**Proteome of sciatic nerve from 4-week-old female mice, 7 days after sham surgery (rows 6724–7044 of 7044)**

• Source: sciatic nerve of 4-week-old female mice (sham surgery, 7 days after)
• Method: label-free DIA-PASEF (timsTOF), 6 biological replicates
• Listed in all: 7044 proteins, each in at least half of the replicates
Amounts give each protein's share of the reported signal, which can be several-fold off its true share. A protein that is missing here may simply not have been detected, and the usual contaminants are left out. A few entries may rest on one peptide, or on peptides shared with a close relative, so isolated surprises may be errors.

symbol,accession,share (ppm)
Wdr3,Q8BHB4,3.9
Ints12,Q9D168,3.9
Tnip1,Q9WUU8,3.9
Dennd2a,Q8C4S8,3.9
Itgax,Q9QXH4,3.9
Calcrl,Q9R1W5,3.9
Adcy6,Q01341,3.9
Dhx57,Q6P5D3,3.9
Nop14,Q8R3N1,3.8
Btbd1,P58544,3.8
Ppp4r3b,Q922R5,3.8
Lin7b,O88951,3.8
Pagr1a,Q99L02,3.8
Uxt,Q9WTZ0,3.8
Dapk1,Q80YE7,3.8
Atp11a,P98197,3.8
Tfb1m,Q8JZM0,3.8
Atxn1,P54254,3.8
Riox1,Q9JJF3,3.8
Pop4,Q9CR08,3.8
Alg14,Q9D081,3.8
Zbtb7a,O88939,3.8
Adarb1,Q91ZS8,3.8
Shroom3,Q9QXN0,3.8
Tlr7,P58681,3.8
Prr14,Q7TPN9,3.8
Pja1,O55176,3.8
Me3,Q8BMF3,3.7
Ttc9c,Q810A3,3.7
Fblim1,Q71FD7,3.7
Znf592,Q8BHZ4,3.7
Slc7a6os,Q7TPE5,3.7
Htra3,Q9D236,3.7
Ccdc186,Q8C9S4,3.7
Urgcp,Q5NCI0,3.7
Ctnnbip1,Q9JJN6,3.7
Mrps17,Q9CQE3,3.7
Bnc2,Q8BMQ3,3.7
Otub2,Q9CQX0,3.7
Ncoa2,Q61026,3.7
Rasgrf2,P70392,3.6
Tasor,Q69ZR9,3.6
Zeb1,Q64318,3.6
Pold3,Q9EQ28,3.6
Mybph,P70402,3.6
Utp6,Q8VCY6,3.6
Itga4,Q00651,3.6
Kctd2,Q8CEZ0,3.6
Pigb,Q9JJQ0,3.6
Mars2,Q499X9,3.6
Bnip3,O55003,3.6
Sap30bp,Q02614,3.6
Setd1a,E9PYH6,3.5
Znf276,Q8CE64,3.5
Helz2,E9QAM5,3.5
Trip13,Q3UA06,3.5
Pyroxd2,Q3U4I7,3.5
Hycc2,Q8C729,3.5
Mitd1,Q8VDV8,3.5
Kcna6,Q61923,3.5
Dnmbp,Q6TXD4,3.5
Prkdc,P97313,3.5
C1qtnf5,Q8K479,3.5
Naa16,Q9DBB4,3.5
Chd5,A2A8L1,3.5
Tent5a,D3Z5S8,3.5
Sp3,O70494,3.5
Wdr73,Q9CWR1,3.4
St3gal4,Q91Y74,3.4
Nek8,Q91ZR4,3.4
Ddx55,Q6ZPL9,3.4
Minpp1,Q9Z2L6,3.4
Dgkg,Q91WG7,3.4
Plekhh3,Q8VCE9,3.4
Pank1/Pank3,Q8K4K6,3.4
Pak1ip1,Q9DCE5,3.4
Mon1b,Q8BMQ8,3.4
Usf1/Usf2,Q61069,3.4
Ccr1,P51675,3.4
Fam210b,Q9D8B6,3.4
Arl13b,Q640N2,3.4
Slit1/Slit2,Q80TR4,3.3
Large1,Q9Z1M7,3.3
Mapkapk3,Q3UMW7,3.3
Shisa3,Q3UPR0,3.3
Ccnt1,Q9QWV9,3.3
Ltbp3,Q61810,3.3
Sema4d,O09126,3.3
Lamc3,Q9R0B6,3.3
B3galt6,Q91Z92,3.3
Sipa1l3,G3X9J0,3.3
Ociad2,Q9D8W7,3.3
Vps37b,Q8R0J7,3.3
Emilin3,P59900,3.3
Tek,Q02858,3.3
Slc4a10/Slc4a7/Slc4a8,Q5DTL9,3.3
Mpo,P11247,3.3
Mier1,Q5UAK0,3.3
Prkrip1,Q9CWV6,3.2
Tyw1,Q8BJM7,3.2
Parp10,Q8CIE4,3.2
Morc2a,Q69ZX6,3.2
Tceal5,Q8CCT4,3.2
Tmem62,Q8BXJ9,3.2
Hif1an,Q8BLR9,3.2
Brd1,G5E8P1,3.2
Tsen34,Q8BMZ5,3.2
Tbc1d1,Q60949,3.2
Pars2,Q8CFI5,3.2
Hps3,Q91VB4,3.2
Cerk,Q8K4Q7,3.2
Lig1,P37913,3.1
Cck,P09240,3.1
Card9,A2AIV8,3.1
Asap3,Q5U464,3.1
Brd7,O88665,3.1
Angptl7,Q8R1Q3,3.1
Tdp1,Q8BJ37,3.1
Ddx20,Q9JJY4,3.1
Slc4a3,P16283,3.1
Odf2,A3KGV1,3.1
Ppp1r16b,Q8VHQ3,3.1
Bnip3l,Q9Z2F7,3.1
Ric1,Q69ZJ7,3.1
Slc18a3,O35304,3
Pla2r1,Q62028,3
Gzma,P11032,3
Adamtsl1,Q8BLI0,3
Ahdc1,Q6PAL7,3
Npm3,Q9CPP0,3
Pbx1,P41778,3
P2rx3,Q3UR32,3
Actr8,Q8R2S9,3
Slc1a3,P56564,3
Arhgap28,Q8BN58,3
Fam107a,Q78TU8,3
Igsf10,Q3V1M1,3
Pde3a,Q9Z0X4,3
Mipep,A6H611,2.9
B4galt7,Q8R087,2.9
Itprip,Q3TNL8,2.9
Vsig10,D3YX43,2.9
Efcab14,Q8BGQ6,2.9
Eif4e3,Q9DBB5,2.9
Dhx32,Q8BZS9,2.9
Btrc/Fbxw11,Q3ULA2,2.9
Fanci/Tnpo3,Q8K368,2.9
Frs2,Q8C180,2.9
Nsmce1,Q9D720,2.9
Polr3c,Q9D483,2.9
Prim1,P20664,2.9
Cbll1,Q9JIY2,2.9
Utp23,Q9CX11,2.9
Mthfd2l,D3YZG8,2.9
Sbno1,Q689Z5,2.8
Xxylt1,Q3U4G3,2.8
Arnt,P53762,2.8
Slc27a6,E9Q9W4,2.8
Rarres2,Q9DD06,2.8
Amotl1,Q9D4H4,2.8
Tdp2,Q9JJX7,2.8
Abitram,Q80ZQ9,2.8
Rlim,Q9WTV7,2.8
Ap4b1,Q9WV76,2.8
Heatr6,Q6P1G0,2.8
Znf346,Q9R0B7,2.8
Kcnc3,Q63959,2.8
Mocos,Q14CH1,2.8
Flvcr1,B2RXV4,2.8
Lyst,P97412,2.8
Slc1a4,O35874,2.7
Kctd8,Q50H33,2.7
Ctsg,P28293,2.7
Ncor1,Q60974,2.7
Cdc42ep5,Q9Z0X0,2.7
Mrpl27,Q99N92,2.7
Tmem87b,Q8BKU8,2.7
Grcc10,O35127,2.7
Ppp1r14a,Q91VC7,2.7
Mttp,O08601,2.7
Trim67,Q505D9,2.7
Tnk2,O54967,2.7
Golt1b,Q9CR60,2.7
Dhps,Q3TXU5,2.6
Spice1,Q8C804,2.6
Lrch2,Q3UMG5,2.6
Nrxn1,Nrxn1,2.6
Ripor2,Q80U16,2.6
Cactin,Q9CS00,2.6
Clmp,Q8R373,2.6
Scaf8,Q6DID3,2.6
Coq8b,Q566J8,2.6
Ralgapa2,A3KGS3,2.6
Unc13d,B2RUP2,2.6
Ccnk,O88874,2.6
Dop1a,Q8BL99,2.6
Elf1,Q60775,2.6
Phactr1/Phactr4,Q2M3X8,2.6
Kdm1b,Q8CIG3,2.6
Eif1b,Q9CXU9,2.6
Rbm4b,Q8VE92,2.6
Ints8,Q80V86,2.6
Sdhaf1,Q3U276,2.5
Epha3/Epha4/Epha5,P29319,2.5
Slc30a6,Q8BJM5,2.5
Mrpl33,Q9CQP0,2.5
Spg11,Q3UHA3,2.5
Nacc2,Q9DCM7,2.5
Taf9,Q8VI33,2.5
Extl3,Q9WVL6,2.5
Ttc26,Ttc26,2.5
Sema5a,Q62217,2.5
Trim26,Q99PN3,2.5
Ror1,Q9Z139,2.5
Pcsk1,P63239,2.4
Nmnat1,Q9EPA7,2.4
Rbl2,Q64700,2.4
Ptpro,E9Q612,2.4
Dtx2,Q8R3P2,2.4
Sppl2b,Q3TD49,2.4
Tpst2,O88856,2.4
Nfatc2ip,O09130,2.4
Slc16a10,Q3U9N9,2.4
Eya3,P97480,2.4
Rhpn2,Q8BWR8,2.4
Mzt2,Q9CQ25,2.3
Ecm2,Q5FW85,2.3
Gtpbp3,Q923K4,2.3
Stambpl1,Q76N33,2.3
Sdsl,Q8R238,2.3
Brix1,Q9DCA5,2.3
Vcpkmt,Q8C436,2.3
Il1rn,P25085,2.3
Tspan13,Q9D8C2,2.3
Elac1,Q8VEB6,2.3
Gtpbp10,Q8K013,2.3
Prrc2b,Q7TPM1,2.3
B4galt5,Q9JMK0,2.3
Haus5,Q9D786,2.3
Tpd52l1,O54818,2.3
Wdr75,Q3U821,2.3
Ercc3,P49135,2.3
Dcun1d3,Q8K0V2,2.2
Rfx5,Q9JL61,2.2
Pou2f1,P25425,2.2
Tfdp1,Q08639,2.2
Thap11,Q9JJD0,2.2
Scn8a,Q9WTU3,2.2
Uri1,Q3TLD5,2.2
Retsat,Q64FW2,2.2
Polr3b,P59470,2.2
Prg3,Q9JL95,2.2
Emp2,O88662,2.1
Cacna2d3,Q9Z1L5,2.1
Rrad,O88667,2.1
Cdc42ep3,Q9CQC5,2.1
Abcc5,Q9R1X5,2.1
Nmes1,Q810Q5,2.1
Rex1bd,Q9CYZ6,2.1
Gtf2h3,Q8VD76,2.1
Abhd14a,Q922Q6,2.1
Polr2m,Q6P6I6,2.1
Dennd11,Q3UHG7,2.1
Ccnd3,P30282,2
Mageh1,Q9NWG9,2
Sybu,Q8BHS8,2
Cblb,Q3TTA7,1.9
Isg20,Q9JL16,1.9
Rif1,Q6PR54,1.9
Ngdn,Q9DB96,1.9
Naa11,Q3UX61,1.9
Ints14,Q8R3P6,1.9
Lipt1,Q8VCM4,1.9
Znf219,Q6IQX8,1.9
Spp2,Q8K1I3,1.9
Hdac7,Q8C2B3,1.8
Map3k3,Q61084,1.8
Rxrb,P28704,1.8
Spsb2,O88838,1.8
Bnip2,O54940,1.7
Bbs4,Q8C1Z7,1.7
Ttf2,Q5NC05,1.7
Cep250,Q60952,1.7
Glcci1,Q8K3I9,1.7
Csgalnact1,Q8BJQ9,1.7
Pgk2,P09041,1.7
Itgb1bp1,O35671,1.7
Aifm3,Q3TY86,1.7
Znf622,Q91VY9,1.7
Pcnx3,Q8VI59,1.6
Adcy7,P51829,1.6
Ranbp17/Xpo7,Q99NF8,1.6
Carmil3,Q3UFQ8,1.6
Sema6c,Q9WTM3,1.5
Manbal,Q9D8X0,1.5
Igf1r,Q60751,1.5
Mtrf1l,Q8BJU9,1.5
Fam83h,Q148V8,1.5
Stk17b,Q8BG48,1.4
Inpp4b,Q6P1Y8,1.4
Wnk2,Q3UH66,1.4
Pign,Q9R1S3,1.4
Vldlr,P98156,1.4
Chchd7,Q8K2Q5,1.4
Foxd3,Q61060,1.3
Gramd1a,Q8VEF1,1.3
Tspan4,Q9DCK3,1.3
Lad1,P57016,1.2
Rfxap,Q8VCG9,1.2
Ptrh1,Q8BW00,1.2
Flvcr2,Q91X85,1.2
Utp14a,Q640M1,1
Ddx28,Q9CWT6,0.96
Nktr,P30415,0.91
Mettl1,Q9Z120,0.88
Dalrd3,Q6PJN8,0.87
Taf6,Q62311,0.85
Ttc17,E9PVB5,0.7
Asxl2,Q8BZ32,0.65
Kansl2,Q8BQR4,0.56
Ap4s1,Q9WVL1,0.53